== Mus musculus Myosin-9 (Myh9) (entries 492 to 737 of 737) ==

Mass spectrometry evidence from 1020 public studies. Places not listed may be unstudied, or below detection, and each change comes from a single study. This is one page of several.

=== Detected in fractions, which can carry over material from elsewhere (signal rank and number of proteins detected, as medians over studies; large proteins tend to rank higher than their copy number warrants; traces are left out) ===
  primary hepatocytes, insoluble fraction  rank 170 of 2200 (1 study)
  4T1 cells, big extracellular vesicles  rank 92 of 620 (1 study)
  brain endothelial cells, extracellular vesicles  rank 260 of 4900 (1 study)
  AML12 cells, extracellular vesicles  rank 57 of 240 (1 study)
  M1 myeloid leukemia cells, cell surface  rank 120 of 800 (1 study)
  GT1-7 cells, light organelle pellet  rank 240 of 3500 (1 study)
  primary hepatocytes, culture medium  rank 220 of 2900 (1 study)
  B16-F10 cells, extracellular vesicles  rank 160 of 1400 (2 studies, 50 to 260)
  hepatic stellate cells, cytosol  rank 230 of 3100 (1 study)
  spleen macrophages, culture medium  rank 72 of 280 (1 study)
  sciatic nerve, myelin  rank 140 of 1000 (1 study)
  hippocampus, FACS-sorted mossy fiber synaptosomes  rank 220 of 2400 (1 study)
  blood plasma, extracellular vesicles  rank 180 of 1500 (3 studies, 53 to 490)
  neocortex, 80S ribosomes  rank 220 of 2200 (1 study)
  4T1 cells, small extracellular vesicles  rank 260 of 3300 (2 studies, 140 to 380)
  heart, integral membranes  rank 150 of 1100 (1 study)
  cultured cancer cell lines, extracellular vesicles  rank 170 of 1400 (1 study)
  heart left ventricle, soluble fraction  rank 300 of 3800 (1 study)
  liver, extracellular matrix  rank 270 of 2800 (1 study)
  brown adipose tissue, mitochondria  rank 170 of 1200 (3 studies, 60 to 310)
  neocortex, polysomes  rank 230 of 2000 (1 study)
  small intestinal epithelial cells, membranes  rank 420 of 6400 (1 study)
  gastrocnemius muscle, soluble fraction  rank 350 of 4300 (1 study)
  C2C12 cells, nucleus  rank 410 of 5800 (1 study)
  mesothelial cells, cytosol  rank 360 of 4200 (1 study)
  triceps brachii muscle, myofibrillar fraction  rank 120 of 460 (1 study)
  brain, synaptic vesicles  rank 320 of 3100 (1 study)
  Neuro-2a cells, soluble fraction  rank 210 of 1300 (1 study)
  embryonic fibroblasts, chromatin gradient fraction 3  rank 190 of 990 (1 study)
  liver, pericentric heterochromatin  rank 280 of 2100 (1 study)
  brain, extracellular vesicles  rank 370 of 3700 (1 study)
  skeletal muscle, integral membranes  rank 210 of 1100 (1 study)
  heart, membranes  rank 390 of 3800 (2 studies, 300 to 480)
  K7M2 cells, extracellular vesicles  rank 170 of 700 (1 study)
  embryonic stem cells, chromatin  rank 400 of 3500 (5 studies, 68 to 460)
  stem cells, chromatin  rank 450 of 4300 (1 study)
  embryonic fibroblasts, culture medium  rank 330 of 2300 (2 studies, 200 to 460)
  hepatic stellate cells, membranes  rank 450 of 3900 (1 study)
  liver, mitochondria  rank 330 of 2000 (7 studies, 56 to 810)
  blood serum, depleted of abundant proteins  rank 210 of 780 (3 studies, 110 to 220)
  hippocampus, autophagic vesicles  rank 320 of 1800 (1 study)
  cerebral cortex, synaptic fraction  rank 310 of 1700 (1 study)
  B16-F10 cells, protein aggregates  rank 290 of 1400 (1 study)
  cerebellum, synaptic membranes  rank 440 of 3000 (1 study)
  kidney tubular epithelial cells, mitochondria  rank 300 of 1400 (1 study)
  skeletal muscle, myofibrillar fraction  rank 260 of 1100 (1 study)
  Neuro-2a cells, insoluble fraction  rank 230 of 800 (1 study)
  brain and spinal cord, myelin  rank 540 of 4400 (1 study)
  cancer-associated fibroblasts, culture medium  rank 490 of 3400 (1 study)
  brain, myelin  rank 340 of 1600 (1 study)
  brain, synaptosomes  rank 360 of 1800 (1 study)
  RAW264.7 cells, extracellular vesicles  rank 280 of 930 (1 study)
  brain, mitochondria  rank 480 of 2700 (2 studies, 420 to 540)
  heart, mitochondria  rank 380 of 1700 (5 studies, 12 to 780)
  liver, membranes  rank 550 of 3500 (1 study)
  cortical cultures, culture medium (Mus musculus with Human alphaherpesvirus 1)  rank 480 of 2600 (1 study)
  brain, synaptoneurosomes  rank 620 of 4300 (1 study)
  brown adipocytes, mitochondria  rank 550 of 3200 (1 study)
  prefrontal cortex, synaptic membranes  rank 540 of 3100 (1 study)
  striatum, synaptosomes  rank 880 of 7800 (1 study)
  pluripotent stem cells, chromatin  rank 770 of 5600 (1 study)
  striatum synaptosomes, synaptosomes  rank 520 of 2500 (1 study)
  hippocampus, synaptic membranes  rank 570 of 2900 (1 study)
  hippocampus, cytosol  rank 940 of 7800 (1 study)
  embryonic stem cells, cytosol  rank 630 of 3300 (1 study)
  embryonic stem cells, nuclear extract  rank 630 of 3200 (2 studies, 470 to 790)
  synaptosomes  rank 620 of 3000 (1 study)
  brain, pericentric heterochromatin  rank 630 of 2800 (1 study)
  mesothelial cells, membranes  rank 920 of 6000 (1 study)
  cortical cultures, culture medium  rank 640 of 2500 (1 study)
  liver, nucleus  rank 730 of 2800 (1 study)
  cerebral cortex, cytosol  rank 1300 of 8200 (1 study)
  retina photoreceptor segments, photoreceptor segments  rank 860 of 3000 (1 study)
  hippocampus, synaptosomes  rank 1100 of 4000 (4 studies, 200 to 1300)
  cerebral cortex, synaptosomes  rank 1600 of 8100 (1 study)
  retina, membranes  rank 1100 of 4200 (1 study)

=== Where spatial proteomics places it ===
  actin-binding proteins  cortical neurons, primary neurons
  cytoplasm  liver

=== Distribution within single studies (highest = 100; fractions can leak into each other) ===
  mesangial cells 100, podocytes 31, glomerular endothelial cells 21
  spleen 100, lung 77, kidney 56, liver 49, down to skeletal muscle 37
  kidney 100, liver 67, brain 21
  intestinal villus 100, intestinal crypt (Paneth cell-enriched) 70, intestinal smooth muscle 21
  spleen 100, thymus 86, lung 60, kidney 2
  liver pericentric heterochromatin 100, liver nucleus 22, brain pericentric heterochromatin 14, brain nucleus 4
  tendon 100, muscle-tendon junction 49, skeletal muscle 38
  cultured microglia 100, microglia 36, BV-2 cells 15
  kidney 100, liver 67, brain 35
  lung 100, bone marrow 76, spleen 58, stomach 40, down to skeletal muscle 4
  sciatic nerve 100, paw skin 89, dorsal root ganglion 38, dorsal spinal cord 18
  fractions of neural stem cells: cytosol 100, whole 61, nucleus 32
  fractions of 4T1 cells: large extracellular vesicles 100, blebbisomes 72, 2800 g pellet 69, small extracellular vesicles 20, down to motile vesicles 11

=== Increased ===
  adipocyte-derived extracellular vesicles from epididymal white adipose tissue of male C57BL/6J mice, isolated by size-exclusion chromatography; obese vs lean mice, SEC-isolated AdEVs: 1.7x (n=4)
  aorta arch of adult male Ldlr-/- mice; high-fat diet vs normal chow diet: 3.3x (n=5)
  aorta segments of adult male Apoe-/- mice; angiotensin II infusion vs saline: 3.6x (n=48)
  aorta segments of adult male Ldlr-/- mice; angiotensin II infusion vs saline: 3.1x (n=48)
  aorta of Ldlr-deficient mice; high-fat diet vs regular chow diet, 3 months: 1.5x (n=4)
  aorta of Ldlr-deficient mice; high-fat diet vs regular chow diet, 6 months: 2.3x (n=4)
  whole aorta of Srf-floxed mice treated with tamoxifen; smooth muscle Srf knockout vs Cre-negative control: 1.9x (n=6)
  whole aorta of Srf-floxed mice treated with tamoxifen; angiotensin II infusion vs no angiotensin II, in control mice: 1.6x (n=6)
  aortic arch of 10-week-old mice (formalin-fixed, paraffin-embedded); LmnaG609G/G609G progeria (Mmp13+/+) vs wild type: 2.5x (n=5)
  blastocysts from C57BL/6J female x PWK/PhJ male mice, cultured in vitro from 8-cell embryos vs full-grown oocytes of C57BL/6J female mice; blastocyst vs full-grown oocyte: 1.6x (n=2)
  bronchoalveolar lavage fluid of mice after intratracheal instillation; carbon black (162 µg, day 1) vs vehicle control: 3.3x (n=3)
  bronchoalveolar lavage fluid of mice after intratracheal instillation; carbon black (162 µg, day 3) vs vehicle control: 3.6x (n=3)
  bronchoalveolar lavage fluid of mice; LPS (48 h) vs unchallenged, wild type mice: 2x
  bronchoalveolar lavage fluid of mice; LPS (48 h) vs unchallenged, mannose receptor knockout mice: 1.9x
  carotid artery and aortic vessel segments of ApoE-/- C57BL/6J mice on a high-fat diet after tandem stenosis surgery; unstable plaque vs healthy plaque-free artery: 4.6x (n=8)
  isolated colonic epithelial cells of mice; epithelial Dhps deletion vs floxed control, both infected with Citrobacter rodentium: 1.6x (n=3)
  corpus callosum of mice; lysolecithin lesion at 7 dpi vs no injection: 2.4x (n=4)
  corpus callosum of mice; lysolecithin lesion at 14 dpi vs no injection: 2.2x (n=5)
  cortex of E15.5 mouse embryos; Yamanaka factor induction (i4F-NES) vs control: 1.5x (n=4)
  mouse embryonic stem cells (E14TG2a) differentiated towards epiblast-like cells; 72 h of epiblast-like cell induction vs untreated: 1.7x (n=4)
  mouse E14Tg2a embryonic stem cells; serum/LIF steady state vs 2iL ground state: 2.2x (n=3)
  mouse E14Tg2a embryonic stem cells; 2iL to serum/LIF for 7 days vs 2iL: 1.8x (n=3)
  chromatin purified by SPACE from 46C mouse embryonic stem cells; 2i + LIF medium vs serum + LIF medium: 1.5x (n=2)
  epididymal visceral white adipose tissue of mice; 8 weeks high-fat diet vs 8 weeks regular chow: 1.9x (n=5)
  epididymal visceral white adipose tissue of mice; 4 weeks high-fat diet then 4 weeks chow vs 8 weeks regular chow: 2.1x (n=5)
  mouse EPP2 pancreatic cancer cells with doxycycline-induced Cas9; 50 nM rapamycin (40 h) vs DMSO in control cells: 1.5x (n=5)
  mouse EPP2 pancreatic cancer cells with doxycycline-induced Cas9; Ctu1 knockout vs control, both with 50 nM rapamycin: 1.5x (n=5)
  mouse EPP2 pancreatic cancer cells with doxycycline-induced Cas9; Elp3 knockout vs control, both with 50 nM rapamycin: 1.6x (n=5)
  mouse EPP2 pancreatic cancer cells with doxycycline-induced Cas9; 50 nM rapamycin (40 h) vs DMSO in Ctu1 knockout cells: 1.7x (n=5)
  mouse EPP2 pancreatic cancer cells with doxycycline-induced Cas9; 50 nM rapamycin (40 h) vs DMSO in Elp3 knockout cells: 1.6x (n=5)
  femoral diaphysis of C57BL/6J mice flown on the International Space Station; microgravity vs artificial 1 g, both during spaceflight: 6.3x (n=5)
  hearts of 26-day-old Bud23 fl/fl mice; Bud23 knockout (Mck-Cre) vs Cre-negative littermate control: 1.5x (n=3)
  left ventricular cardiac tissue of six-month-old mice; desmin knock-out vs wild type: 1.7x (n=5)
  neutrophils differentiated from mouse Hoxb8 cells for 4 days vs mouse Hoxb8 cell-derived progenitors, before differentiation; day 4 neutrophils vs day 0 progenitors, control cells: 5.9x (n=3)
  kidney of adult mice; unilateral ureteral obstruction vs sham operation: 3.4x (n=5)
  extracted fraction of kidneys from mice; Pkd1nl/nl vs wild type: 2.3x (n=4)
  left ventricle of adult mice; high-fat diet, L-NAME and chronic hypoxia vs standard chow diet: 1.5x (n=5)
  left ventricle of adult mice; chronic hypoxia added to high-fat diet and L-NAME vs high-fat diet and L-NAME alone: 1.6x (n=5)
  liver of C57BL/6N-background mice; Apc/Smad4 intestinal cancer cachexia vs wild-type littermates, males: 1.3x (n=2)
  liver of BALB/c nude mice; SEKI melanoma xenograft cachexia vs tumour-free controls, females: 1.3x (n=2)
  liver of BALB/c nude mice; SEKI melanoma xenograft cachexia vs tumour-free controls, males: 1.4x (n=2)
  liver of male C57BL/6 mice; CCl4 vs olive oil control: 1.6x (n=3)
  liver of LAP-tTA/tetO-MYC mice; MYC-driven hepatocellular carcinoma (MYC on) vs normal liver (MYC off): 2.9x (n=9)
  liver of adult C57BL/6 mice; NRF1 knockout vs control: 1.7x (n=12)
  livers of adult female mice after 24 h fasting; hepatocyte Tsc1 knockout with RagA GTP vs wild type: 1.7x (n=4)
  liver of mice; advanced NASH (fibrotic) vs normal: 1.6x (n=8)
  liver of Ldlr-deficient mice; high-fat diet vs regular chow diet, 6 months: 1.7x (n=6)
  cytoplasmic fraction of livers from 3-month-old C57BL/6 mice; hepatocyte-specific Atg7 knockout vs control: 1.9x
  mouse lung tumor-derived cells expressing Eml4-Alk variant 1; alectinib vs DMSO: 1.9x (n=4)
  mouse lung tumor-derived cells expressing Eml4-Alk variant 1; brigatinib vs DMSO: 1.9x (n=4)
  mouse lung tumor-derived cells expressing Eml4-Alk variant 1; lorlatinib vs DMSO: 1.9x (n=4)
  mouse lung tumor-derived cells expressing Eml4-Alk variant 3; brigatinib vs DMSO: 2.7x (n=4)
  purified monocytic myeloid-derived suppressor cells differentiated ex vivo from bone marrow of C57BL/6 mice vs ex vivo differentiated bone marrow-derived myeloid cells of C57BL/6 mice cultured in B16F0-MCSF conditioned medium; monocytic MDSC vs TAM: 2.7x (n=3)
  oocytes isolated from mouse ovaries; postnatal day 5 vs day 2: 2.2x (n=6)
  paw skin (dermis and epidermis) of C57BL/6J mice; 14-week-old vs 4-week-old females: 1.5x (n=4)
  primary hepatocytes isolated from liver of adult male C57BL/6NTac mice and 2D-cultured vs liver of adult male C57BL/6NTac mice; 24 h 2D culture of primary hepatocytes vs whole liver: 2.7x (n=8)
  retinas of young adult C57BL/6J mice raised in the dark until P28 then in cyclic light; rd10 retinal degeneration vs wild type: 2x (n=6)
  right ventricle of mice; Pkp2 conditional knockout vs control: 1.4x (n=5)
  right ventricle of adult mice; high-fat diet, L-NAME and chronic hypoxia vs standard chow diet: 2x (n=4)
  right ventricle of adult mice; chronic hypoxia added to high-fat diet and L-NAME vs high-fat diet and L-NAME alone: 1.8x (n=5)
  sorted male germ cells from mouse testis; round spermatids vs late diplotene spermatocytes: 2.6x (n=3)
  skin of mice; skin incision vs sham: 1.8x (n=3)
  spleen of C57BL/6J mice; 4 weeks vs 1 week of age: 1.6x (n=10)
  subcutaneous white adipose tissue of adult male C57BL/6 mice; high-fat diet vs control diet: 1.6x (n=6)
  superior mesenteric artery of 14-week-old mice; smooth muscle-specific LRP1 knockout vs wild type: 6.2x (n=4)
  tears of adult female mice; corneal abrasion (18 h) vs basal, in Pax6+/+ mice: 1.8x (n=5)
  tears of adult male mice; corneal abrasion (18 h) vs basal, in Pax6+/+ mice: 1.6x (n=5)
  tears of adult male mice; corneal abrasion (18 h) vs basal, in Pax6+/- mutant mice: 1.8x (n=5)
  testis of 11-month-old male mice; human aromatase overexpression (AROM+) vs wild type: 3.8x (n=3)
  testes of adult mice; Mov10l1 conditional knockout vs littermate control: 1.5x (n=5)
  testis of six-week-old male C57 mice; NHWD870 (4 mg/kg, 3 weeks) vs untreated: 2x (n=3)

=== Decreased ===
  secreted proteins in concentrated culture supernatant of mouse 9091 pancreatic cancer cells; trametinib plus nintedanib (3 days) vs untreated: 2x (n=3)
  secreted proteins in concentrated culture supernatant of mouse 9091 pancreatic cancer cells; trametinib plus nintedanib (7 days) vs untreated: 1.7x (n=3)
  primary B cells from mouse lymph nodes, activated in culture; LPS + IL-4 stimulation vs naive: 1.8x (n=3)
  primary B cells from mouse lymph nodes; activated vs naive: 1.5x (n=3)
  CD19+ B cells sorted from lymph nodes of adult C57BL/6 mice; LPS and IL-4 (24 h) vs naive: 1.6x (n=3)
  splenic CD23+ B cells from mice, purified and stimulated in vitro; TLR9 ligand added vs none, in wild-type B cells stimulated with anti-IgM and anti-CD40: 1.4x (n=4)
  splenic CD23+ B cells from mice, purified and stimulated in vitro; TLR9 ligand added vs none, in Rock1 knockout B cells stimulated with anti-IgM and anti-CD40: 1.4x (n=4)
  B cells purified from lymph nodes of adult C57BL/6 mice; anti-CD40 + IL-4 (40 h) vs naive: 2x (n=3)
  B cells purified from lymph nodes of adult C57BL/6 mice; anti-IgM + anti-CD40 (40 h) vs naive: 1.8x (n=3)
  B cells purified from lymph nodes of adult C57BL/6 mice; anti-IgM + anti-CD40 + IL-4 (40 h) vs naive: 2x (n=3)
  B cells purified from lymph nodes of adult C57BL/6 mice; anti-IgM + IL-4 (40 h) vs naive: 2x (n=3)
  blood plasma of C57BL/6 (Black) mice; 5 days after Trypanosoma brucei brucei infection vs before infection, in control Black mice: 6.4x (n=4)
  blood plasma of haptoglobin-knockout mice; 5 days after Trypanosoma brucei brucei infection vs before infection, in haptoglobin-knockout mice: 4.7x (n=4)
  cultured Kras-driven mouse cancer cells (PMXS vector control line); interferon gamma vs untreated: 1.6x (n=3)
  CD8+ T cells from wild-type mice; CD3/CD28 stimulation for 48 h vs not stimulated, Foxk1 knockout: 2.1x (n=4)
  cochleae of male BALB/c mice vs cochleae of adult male BALB/c mice; neonatal vs normal-hearing adult: 3x (n=3)
  decellularized extracellular matrix of colon from mice; DSS colitis day 80 vs healthy: 1.6x (n=5)
  EpCAM+ colonic epithelial cells sorted from distal colon of C57BL/6 mice; CRM12 C. rodentium-attached cells (6 dpi) vs uninfected: 1.3x (n=3)
  mouse embryonic fibroblasts and early iPSC colonies during reprogramming with Yamanaka factors; day 3 vs day 0 of reprogramming, wild-type: 2.3x (n=3)
  mouse embryonic fibroblasts and early iPSC colonies during reprogramming with Yamanaka factors; day 3 vs day 0 of reprogramming, CYLD-deficient: 2.9x (n=3)
  RNA-crosslinked protein interface fraction (OOPS) of mouse iKras pancreatic ductal adenocarcinoma cells; Kras G12D induction (doxycycline 24 h) vs uninduced: 1.6x (n=6)
  liver of male C57BL/6 mice; NPLC0393 vs no NPLC0393, both with CCl4: 1.4x (n=3)
  ultrapure mitochondria isolated from liver of adult male C57BL/6N mice on a chow diet; IMT vs vehicle, both on a chow diet: 2.7x (n=3)
  ultrapure mitochondria isolated from liver of adult male C57BL/6N mice on a high-fat diet; IMT vs vehicle, both on a high-fat diet: 1.7x (n=3)
  matrix vesicles isolated from extracellular matrix of MC3T3-E1 mouse osteoblast cultures; day 21 vs day 7 of osteogenic differentiation: 2.2x (n=3)
  mouse embryonic fibroblast (MEF) cells; osmotic stress (sucrose 450 mosm/L, 24 h) vs control medium, both mock transfected: 1.6x (n=5)
  mouse embryonic fibroblast (MEF) cells; osmotic stress (sucrose 450 mosm/L, 24 h) vs control medium, both Bpgm knockdown: 1.5x (n=5)
  allograft tumors of mouse melanoma cells grown in C57BL/6 mice; Ndufs4 knockout vs non-targeting control: 1.4x (n=4)
  neocortex lysate of CD-1 mice; E15.5 vs E14: 1.9x (n=3)
  neural stem cells differentiated in culture from mouse E14 embryonic stem cells; Mettl9 knockout vs wild type: 1.6x (n=3)

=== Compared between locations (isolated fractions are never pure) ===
  Mus musculus 4T1 cells; big EVs vs small EVs: 1.9x higher (n=3)
  extracellular vesicles from mouse 4T1 breast cancer cells; MoVes vs small EVs: 1.6x lower (n=3)
  extracellular vesicles from mouse 4T1 breast cancer cells; MoVes vs large EVs: 11x lower (n=3)
  Mus musculus; brain capillary fraction vs whole brain lysate: 22x higher (n=4)
  Mus musculus; isolated brain endothelial cells vs full brain tissue: 7.2x higher (n=4)
  Mus musculus; GFP-positive interneurons vs GFP-negative cells, both from sham mice: 4.3x lower (n=6)
  Mus musculus; GFP-positive interneurons vs GFP-negative cells, both sham: 4.4x lower (n=6)
  Mus musculus; dorsal spinal cord vs dorsal root ganglia: 2x lower (n=6)
  laser-capture microdissected regions of mouse small intestine; crypt region (Paneth cell-enriched) vs smooth muscle: 3.5x higher (n=3)
  Mus musculus; kidney vs brain: 4.7x higher (n=2)
  Mus musculus; kidney vs brain: 2.8x higher (n=2)
  hepatocytes sorted by CD73 and E-cadherin from mouse liver; lobule layer 8 vs lobule layer 1: 1.7x higher (n=5)
  Mus musculus; liver vs brain: 3.2x higher (n=2)
  Mus musculus; liver vs brain: 1.9x higher (n=2)
  Mus musculus; lung vs kidney: 22x higher (n=3)
  Mus musculus membranes; lung vs liver: 6.3x higher (n=3)
  Mus musculus nuclear extract; lung vs liver, ZT7: 2.1x higher (n=3)
  Mus musculus nuclear extract; lung vs liver, ZT10: 4.2x higher (n=3)
  Mus musculus; mesangial cells vs endothelial cells: 4.7x higher (n=5)
  mouse neural stem cells; nucleus vs whole cell input: 1.7x lower (n=4)
  mouse neural stem cells; nucleus vs cytosol: 3.1x lower (n=4)
  Mus musculus; sorted mast cells vs total peritoneal exudate cells: 1.5x lower (n=6)
  Mus musculus; preCFU-E vs preMegE, both wild type: 1.6x lower (n=3)
  Mus musculus; outer nuclear layer vs photoreceptor segments, in control mice: 1.6x lower (n=6)
  myosin-heavy-chain-immunolabeled, laser-microdissected skeletal muscle fibers from soleus and tibialis anterior of wild-type mice; type IIb vs type I fibers: 2x lower (n=15)
  Mus musculus T-cell blasts; exosomes vs parental cell lysate: 1.6x lower (n=3)
  soleus muscle of mice, dissected into parts; tendon vs central muscle: 2.5x higher (n=4)
  soleus muscle of mice, dissected into parts; tendon vs muscle-tendon junction: 1.9x higher (n=4)

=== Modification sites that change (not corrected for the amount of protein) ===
  S1114 phosphorylation (Q8VDD5): quiescent primary lung fibroblasts from mice, grown to confluence in culture; 450 mOsm/l medium vs 350 mOsm/l control, both at 37 °C: 1.7x lower (n=2)
  S1114 phosphorylation (Q8VDD5): quiescent primary lung fibroblasts from mice, grown to confluence in culture; 32 °C vs 37 °C, both in 350 mOsm/l medium: 2.1x lower (n=2)
  S1340 phosphorylation (Q8VDD5): quiescent primary lung fibroblasts from mice, grown to confluence in culture; 450 mOsm/l medium vs 350 mOsm/l control, both at 37 °C: 1.3x lower (n=2)
  S1435 phosphorylation (Q8VDD5): quiescent primary lung fibroblasts from mice, grown to confluence in culture; 32 °C vs 37 °C, both in 350 mOsm/l medium: 2.1x lower (n=2)
  S1660 phosphorylation (Q8VDD5): quiescent primary lung fibroblasts from mice, grown to confluence in culture; 32 °C vs 37 °C, both in 350 mOsm/l medium: 1.7x lower (n=2)
  S1713 phosphorylation (Q8VDD5): mouse Ba/F3 pro-B cells expressing JAK2 V617F; MEK inhibitor vs DMSO: quantified only in MEK inhibitor (n=4)
  S1713 phosphorylation (Q8VDD5): ULK1/ULK2 double knockout mouse embryonic fibroblasts; HBSS starvation (1 h) vs fed DMEM, in ULK1-re-expressing cells: 1.7x higher (n=5)
  S1713 phosphorylation (Q8VDD5): quiescent primary lung fibroblasts from mice, grown to confluence in culture; 32 °C vs 37 °C, both in 350 mOsm/l medium: 1.7x lower (n=2)
  S1714 phosphorylation (Q8VDD5): mouse Ba/F3 cells expressing FLT3-ITD with the insertion in the juxtamembrane domain; quizartinib (24 h) vs untreated: 2x lower (n=4)
  S1714 phosphorylation (Q8VDD5): ULK1/ULK2 double knockout mouse embryonic fibroblasts; HBSS starvation (1 h) vs fed DMEM, in ULK1-re-expressing cells: 1.9x higher (n=5)
  S1714 phosphorylation (Q8VDD5): mouse Hepa 1-6 hepatoma cells; 11,12-EET vs DMSO vehicle, 5 min: 2.3x lower (n=4)
  S1714 phosphorylation (Q8VDD5): quiescent primary lung fibroblasts from mice, grown to confluence in culture; 32 °C vs 37 °C, both in 350 mOsm/l medium: 1.6x lower (n=2)
  S1714 phosphorylation (Q8VDD5): mouse NMuMG mammary epithelial cells stably expressing the indicated construct; Fgfr2 lacking exon 18 overexpression vs GFP: 1.6x higher (n=4)
  S840 phosphorylation (Q8VDD5): ULK1/ULK2 double knockout mouse embryonic fibroblasts; human ULK1 re-expression vs vector control, both starved in HBSS: 13x higher (n=5)
  T1939 phosphorylation (Q8VDD5): Erk1-knockout, Erk2-null mouse embryonic stem cells expressing analogue-sensitive Erk2 Q103A and inducible cRAF-ErT2; 4OHT induction of cRAF-ErT2 (2 h) vs non-induced, both with DMSO: 2.6x higher (n=3)
  T1939 phosphorylation (Q8VDD5): Erk1-knockout, Erk2-null mouse embryonic stem cells expressing analogue-sensitive Erk2 Q103A and inducible cRAF-ErT2; 1-NM-PP1 vs DMSO pretreatment, both with 4OHT induction: 3.3x lower (n=3)
  T1939+S1943 phosphorylation (Q8VDD5): cortex of 4-6 week-old mice; TrkC D240A;D242A knock-in vs wild type: 1.3x higher (n=4)
  Y11 phosphorylation (Q8VDD5): mouse NMuMG mammary epithelial cells stably expressing the indicated construct; Fgfr2 lacking exon 18 overexpression vs GFP: quantified only in Fgfr2-dE18 (n=4)
  Y11 phosphotyrosine (Q8VDD5): mouse NMuMG mammary epithelial cells stably expressing the indicated construct; Fgfr2 lacking exon 18 vs full-length Fgfr2: 4.4x higher (n=3)
  Y1408 phosphotyrosine (Q8VDD5): mouse NMuMG mammary epithelial cells stably expressing the indicated construct; Fgfr2 lacking exon 18 vs full-length Fgfr2: 3x lower (n=3)
  Y400 phosphotyrosine (Q8VDD5): mouse NMuMG mammary epithelial cells stably expressing the indicated construct; Fgfr2 lacking exon 18 vs full-length Fgfr2: 2.6x higher (n=3)
  Y754 phosphotyrosine (Q8VDD5): mouse NMuMG mammary epithelial cells stably expressing the indicated construct; Fgfr2 lacking exon 18 vs full-length Fgfr2: 2.8x lower (n=3)
  Y9 phosphorylation (Q8VDD5): mouse NMuMG mammary epithelial cells stably expressing the indicated construct; full-length Fgfr2 overexpression vs GFP: quantified only in Fgfr2-FL (n=4)
  Y9 phosphorylation (Q8VDD5): mouse NMuMG mammary epithelial cells stably expressing the indicated construct; Fgfr2 lacking exon 18 overexpression vs GFP: quantified only in Fgfr2-dE18 (n=4)
  Y9 phosphotyrosine (Q8VDD5): mouse NMuMG mammary epithelial cells stably expressing the indicated construct; Fgfr2 lacking exon 18 vs full-length Fgfr2: 2.2x higher (n=3)
  Y933 phosphotyrosine (Q8VDD5): mouse NMuMG mammary epithelial cells stably expressing the indicated construct; Fgfr2 lacking exon 18 vs full-length Fgfr2: 1.7x lower (n=3)